== EXTL3 (Exostosin-like 3), Homo sapiens ==

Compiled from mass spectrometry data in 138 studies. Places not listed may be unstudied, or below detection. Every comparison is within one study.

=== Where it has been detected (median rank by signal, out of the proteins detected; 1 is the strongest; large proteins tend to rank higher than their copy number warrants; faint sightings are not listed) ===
- cerebrospinal fluid [rank 600 of 1300 (3 studies, 330 to 660)]
- GSC456 glioblastoma stem cells [rank 1800 of 7000 (1 study)]
- D283 Med cells [rank 2300 of 9600 (1 study)]
- placenta barrier model [rank 2000 of 7000 (1 study)]
- MEL202 R625G-DEG cells [rank 2600 of 7900 (1 study)]
- embryonic stem cells [rank 3100 of 9000 (3 studies, 2800 to 4200)]
- glioma stem cells [rank 3100 of 8500 (2 studies, 2700 to 3600)]
- 1321N1 cells [rank 3700 of 11000 (1 study)]
- U2OS cells [rank 3400 of 8000 (3 studies, 460 to 6800)]
- OV231 cells [rank 3300 of 7200 (1 study)]
- embryoid bodies [rank 3400 of 7200 (1 study)]
- HT-1080 cells [rank 3700 of 8500 (2 studies, 2800 to 4500)]
- BT-549 cells [rank 3500 of 7500 (1 study)]
- neural stem cells [rank 3800 of 8400 (2 studies, 2100 to 5400)]
- induced neurons [rank 3600 of 7600 (3 studies, 2800 to 4300)]
- iPSC-derived neuronal cells [rank 3700 of 7600 (1 study)]
- iPSC-derived cardiomyocytes [rank 3400 of 6500 (3 studies, 3400 to 4800)]
- induced hepatocytes [rank 3300 of 5900 (1 study)]
- N/TERT-1 keratinocytes [rank 3600 of 6900 (1 study)]
- iPSC-derived neural cells [rank 4000 of 8300 (1 study)]
- heart left ventricle [rank 3300 of 5600 (2 studies, 1700 to 4800)]
- iPSC-derived cardiac cells [rank 3600 of 6800 (1 study)]
- MDA-MB-231 cells [rank 4200 of 9300 (3 studies, 620 to 6400)]
- SH-SY5Y cells [rank 4300 of 9000 (6 studies, 2700 to 6100)]
- HLE-B3 cells [rank 3100 of 4600 (1 study)]
- iPSC-derived cardioids [rank 3100 of 4600 (1 study)]
- RD cells [rank 4000 of 7700 (2 studies, 2600 to 5400)]
- fibroblasts [rank 3900 of 7300 (1 study)]
- Huh7 cells [rank 4400 of 9100 (2 studies, 2200 to 6600)]
- kidney tubular epithelial cells [rank 4500 of 9200 (1 study)]
- fibroblasts (Homo sapiens with Murine respirovirus) [rank 4100 of 7300 (1 study)]
- K029A cells [rank 3900 of 6600 (1 study)]
- iPSC-derived neurons [rank 4300 of 8100 (3 studies, 4000 to 5100)]
- HFFF-TERT fibroblasts (Homo sapiens with human cytomegalovirus) [rank 3700 of 5800 (1 study)]
- induced pluripotent stem cells [rank 4300 of 7800 (11 studies, middle half 4100 to 4400)]
- A549 cells (Homo sapiens with Influenza A virus) [rank 4600 of 8800 (2 studies, 3900 to 5300)]
- cerebral organoids [rank 4300 of 7800 (1 study)]
- valve interstitial cells [rank 4300 of 7600 (1 study)]
- astrocytes (Homo sapiens with Human immunodeficiency virus 1 with Severe acute respiratory syndrome coronavirus 2) [rank 3700 of 5600 (1 study)]
- proximal tubular epithelial cells [rank 4000 of 6400 (1 study)]
- HFF-1 cells [rank 3700 of 5400 (1 study)]
- melanoma cells [rank 4300 of 7400 (1 study)]
- 2-cell embryo [rank 4000 of 6100 (1 study)]
- prostate cancer organoids [rank 4300 of 7100 (1 study)]
- cortical organoids [rank 4000 of 6100 (1 study)]
- A549 cells [rank 4700 of 8300 (2 studies, 4300 to 5000)]
- astrocytes (Homo sapiens with Severe acute respiratory syndrome coronavirus 2) [rank 3900 of 5600 (1 study)]
- HFFF-TERT fibroblasts [rank 4300 of 7000 (1 study)]
- Flp-In T-REx 293 cells [rank 4700 of 8300 (1 study)]
- KYSE-270 cells [rank 4700 of 8300 (1 study)]
- SK-N-BE(2) cells [rank 3900 of 5600 (1 study)]
- lentoid bodies [rank 4900 of 8700 (1 study)]
- KBM-7 cells [rank 4600 of 7500 (1 study)]
- Ewing sarcoma cells [rank 4600 of 7300 (1 study)]
- differentiated neural progenitor cells [rank 4100 of 5900 (1 study)]
- urothelial cells [rank 4700 of 7500 (1 study)]
- iPSC-derived dopaminergic neurons [rank 5000 of 8800 (1 study)]
- trophectoderm-like cells [rank 5100 of 8600 (1 study)]
- retinal pigment epithelium [rank 4600 of 7100 (1 study)]
- RKO cells [rank 4700 of 7300 (1 study)]
- urothelial cells (Homo sapiens with BK polyomavirus) [rank 4800 of 7500 (1 study)]
- iPSC-derived endothelial cells [rank 4600 of 6700 (1 study)]
- U937 cells [rank 4800 of 7300 (1 study)]
- KCNR cells [rank 5200 of 8700 (1 study)]
- iPSC-derived astrocytes (Homo sapiens with JC polyomavirus) [rank 4900 of 7600 (1 study)]
- TIG-3 cells [rank 4600 of 6700 (1 study)]
- COR-L24 cells [rank 5200 of 8500 (1 study)]
- IMR-90 cells [rank 5100 of 8100 (1 study)]
- BE(2)-C cells [rank 5000 of 7400 (1 study)]
- HCT116 cells [rank 5300 of 8500 (4 studies, 3200 to 5900)]
- HEK293 cells [rank 5500 of 8900 (4 studies, 2800 to 6300)]
- HEK293T cells [rank 5200 of 7900 (4 studies, 4500 to 6900)]
- foreskin fibroblasts [rank 5000 of 7200 (1 study)]
- HAP1 cells [rank 5600 of 9000 (2 studies, 5100 to 6100)]
- renal proximal tubular epithelial cells (Homo sapiens with BK polyomavirus) [rank 5200 of 7500 (1 study)]
- renal proximal tubular epithelial cells [rank 5200 of 7500 (1 study)]
- Mast97 cells [rank 5600 of 8700 (1 study)]
- NCI-H1975 cells [rank 5500 of 7900 (1 study)]
- HaCaT cells [rank 5700 of 8400 (1 study)]
- Jurkat cells [rank 5900 of 8800 (2 studies, 5500 to 6300)]
- MAST109 cells [rank 5900 of 8700 (1 study)]
- MDA-MB-468 cells [rank 6600 of 11000 (1 study)]
- SNU-C5 cells (Homo sapiens with Escherichia coli) [rank 6100 of 9100 (1 study)]
- T-REx-293 cells [rank 6200 of 8900 (1 study)]
- LS180 cells [rank 6900 of 11000 (1 study)]
- SK-MEL-28 cells [rank 7400 of 11000 (1 study)]

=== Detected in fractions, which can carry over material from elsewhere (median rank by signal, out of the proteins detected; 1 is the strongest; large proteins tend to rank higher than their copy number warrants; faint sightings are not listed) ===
- rhabdomyosarcoma cells, membranes [rank 940 of 3300 (1 study)]
- fibroblasts, organelles [rank 1500 of 6700 (1 study)]
- fibroblasts, organelles (Homo sapiens with Murine respirovirus) [rank 1500 of 6700 (1 study)]
- A549 cells, early endosomes (Homo sapiens with Influenza A virus) [rank 2200 of 7400 (1 study)]

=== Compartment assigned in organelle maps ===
- Golgi apparatus [U2OS cells, iNeurons]
- golgi apparatus [Flp-In 293 cells, HEK293 cells, SGBS adipocytes]
- Golgi apparatus, including endosome and lysosome [MCF7 cells, NCI-H322 cells]

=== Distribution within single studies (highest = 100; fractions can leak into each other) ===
- bone cancer cell lines 100, upper aerodigestive tract cancer cell lines 76, central nervous system cancer cell lines 75, soft tissue cancer cell lines 74, down to pleura cancer cell lines 39
- BT-549 cells 100, HCC1187 cells 94, HCC1569 cells 80, HCC1937 cells 69, down to LCC2 cells 48
- HCC1419 cells 100, SUM149PT cells 93, CAL-51 cells 81, HCC38 cells 74, down to MCF7 cells 50
- induced pluripotent stem cells 100, embryoid bodies 76, foreskin fibroblasts 35
- induced pluripotent stem cells 100, RKO cells 29, HT-29 cells 18
- 697 cells 100, COG-LL-402h cells 66, DND-41 cells 64, RCH-ACV cells 61, down to NALM-6 cells 31
- U2OS cells 100, HCT116 cells 81, RPE1 cells 68, HEK293T cells 51
- fractions of HEK293T cells: REEP5-positive ER membrane vesicles 100, microsomes 27, whole 10
- fractions of MDA-MB-231 cells: motile vesicles 100, large extracellular vesicles 51, blebbisomes 38, small extracellular vesicles 16

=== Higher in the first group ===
- HIV-1 and SARS-CoV-2 co-infection vs mock — primary human brain astrocytes cultured from healthy cortical tissue — 1.3× (n=3)
- development group (neonates and infants) vs children and adults — brain microvessels isolated from post-mortem human cortex — 1.8× (n=10)
- FBL knockdown vs scrambled control, 96 h — cultured human cells — 1.6× (n=3)
- PNPLA3-I148M vs wild-type PNPLA3, both treated with oleic acid for 16 h — human Hep3B hepatoma cells with endogenous PNPLA3 (HiBiT-tagged) — 1.4× (n=8)
- Ngn2-induced neurons (18 days) vs hiPSCs — human hiPSC-derived Ngn2-induced neurons vs human hiPSCs — 2.1× (n=2)
- FAM134A/B/C, TEX264 and CCPG1 quintuple knockout vs wild type — day-12 induced neurons derived from human H9 embryonic stem cells — 1.5× (n=3)
- iPSC 201B7 vs parental dermal fibroblasts — human induced pluripotent stem cells 201B7 vs human dermal fibroblasts HDF1388 in culture — 2.6× (n=3)
- day 60 vs day 5 of maturation, wild type — human iPSC-derived cardiomyocytes — 3.8× (n=3)
- day 60 vs day 5 of maturation, cTnC D65A mutant — human iPSC-derived cardiomyocytes — 4.7× (n=3)
- day 7 of differentiation vs day 0 iPSCs — human Ff-I01 iPSCs differentiated into hepatocyte-like cells in 2D culture — 1.9× (n=3)
- day 9 of differentiation vs day 0 iPSCs — human Ff-I01 iPSCs differentiated into hepatocyte-like cells in 2D culture — 1.7× (n=3)
- day 11 of differentiation vs day 0 iPSCs — human Ff-I01 iPSCs differentiated into hepatocyte-like cells in 2D culture — 1.5× (n=3)
- ATP6V1E1 knockdown vs non-targeting control — lysosomes isolated by Lyso-IP from human K562 CRISPRi cells (total lysosomal extract) — 2× (n=3)
- compound T (48 h) vs DMSO — human LNCaP cells — 2.1× (n=3)
- CL1-5 cell line vs CL1-0 cell line — membrane proteins from human lung adenocarcinoma cell lines — 1.7× (n=3)
- large cell neuroendocrine carcinoma vs adenocarcinoma — early-stage non-small cell lung cancer tumours — 1.7× (n=10)
- cisplatin-resistant vs cisplatin-sensitive — human MDA-MB-231 triple-negative breast cancer cells — 1.5× (n=3)
- retinoic acid in 10% FBS for 6 days vs undifferentiated — human SH-SY5Y neuroblastoma cells — 5.9× (n=3)

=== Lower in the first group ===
- covalent PIN1 inhibitor CL41 vs DMSO — cultured human cells — 1.4× (n=2)
- covalent PIN1 inhibitor CL71 vs DMSO — cultured human cells — 1.3× (n=2)
- Torin vs DMSO — cultured human cells (FamC set) — 1.4× (n=4)
- embryoid body differentiation vs undifferentiated stem cells — embryoid bodies differentiated from human HS980 embryonic stem cells vs human HS980 embryonic stem cells — 1.4× (n=3)
- Inflachromene (5 days) vs untreated — proliferative early-passage human IMR90 lung fibroblasts — 2.1× (n=3)
- induced hepatocytes vs iPSCs, both control — induced hepatocytes differentiated from human iPSCs in culture vs human induced pluripotent stem cells — 1.7× (n=5)
- day 17 of differentiation vs day 0 — human induced pluripotent stem cells differentiated into keratinocytes in culture — 1.6× (n=5)
- chronic BRAF-inhibitor resistant vs parental, both DMSO-treated — human K029A melanoma cells — 1.7× (n=3)
- late-stage vs early-stage model — bioprinted 3D vascularized placenta barrier tissue models made from primary human trophoblasts and stroma cells — 4.9× (n=3)
- STAU1 knockdown vs control — human RD embryonal rhabdomyosarcoma cells — 2.1× (n=3)
- day 3 vs day 0 of neuronal induction, 3D culture — human ReNcell neural stem cells differentiated into neurons — 2.5× (n=2)
- day 8 vs day 0 of neuronal induction, 3D culture — human ReNcell neural stem cells differentiated into neurons — 2× (n=2)
- day 18 vs day 0 of neuronal induction, 3D culture — human ReNcell neural stem cells differentiated into neurons — 1.7× (n=2)
- 10 µM TBBPA vs DMSO (8 days) — in vitro differentiated human SGBS adipocytes — 2× (n=4)
- MVA infection with cytosine arabinoside (12 h) vs mock-infected (12 h) — PMA-differentiated human THP-1 macrophages — 1.3× (n=2)

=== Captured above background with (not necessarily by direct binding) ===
- wild-type envelope pull-down vs control pull-down — anti-FLAG pull-downs from human HaCaT keratinocytes expressing FLAG-tagged dengue virus envelope protein — quantified only in HaCaT WT E (n=3)
- E273T envelope pull-down vs control pull-down — anti-FLAG pull-downs from human HaCaT keratinocytes expressing FLAG-tagged dengue virus envelope protein — quantified only in HaCaT E273T (n=3)
- wild-type GCase pull-down vs empty vector control — anti-FLAG pull-downs from human Flp-In T-REx HEK293 cells inducibly expressing V5-FLAG-tagged GCase or empty vector — quantified only in WT GCase (n=2)
- E326K GCase pull-down vs empty vector control — anti-FLAG pull-downs from human Flp-In T-REx HEK293 cells inducibly expressing V5-FLAG-tagged GCase or empty vector — quantified only in E326K GCase (n=2)
- L444P GCase pull-down vs empty vector control — anti-FLAG pull-downs from human Flp-In T-REx HEK293 cells inducibly expressing V5-FLAG-tagged GCase or empty vector — quantified only in L444P GCase (n=2)
- SLC6A8 wild-type pull-down vs GFP alone — Strep-Tactin pull-downs from human HEK293 Jump-In cells expressing Strep-HA tagged bait — quantified only in SLC6A8 WT (n=2)
- SLC4A2 pull-down vs GFP alone — StrepTactin pull-downs from doxycycline-induced human HEK 293 cells overexpressing a Strep-HA-tagged bait — quantified only in SLC4A2 (n=2)
- Ac4GalNAz-labelled pull-down vs vehicle (DMSO) pull-down — streptavidin pull-downs of newly synthesized extracellular matrix proteins from human NCI-H358 lung carcinoma cells grown in decellularized rat lung scaffolds — quantified only in scaffold Ac4GalNAz (n=3)

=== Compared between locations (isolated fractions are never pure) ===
- late vs early endosomes, infected without amphotericin B — Homo sapiens A549 cells — 4× lower (n=3)
- fibroblasts vs iPSCs — Homo sapiens — 2.8× lower (n=3)
- foreskin fibroblasts vs HS980 embryonic stem cells — Homo sapiens — 1.5× lower (n=3)
- HT-29 cells vs iPSCs — Homo sapiens — 5.5× lower (n=3)
- MoVes vs small EVs — extracellular vesicles from human MDA-MB-231 breast cancer cells — 6.5× higher (n=3)
- RKO cells vs iPSCs — Homo sapiens — 3.5× lower (n=3)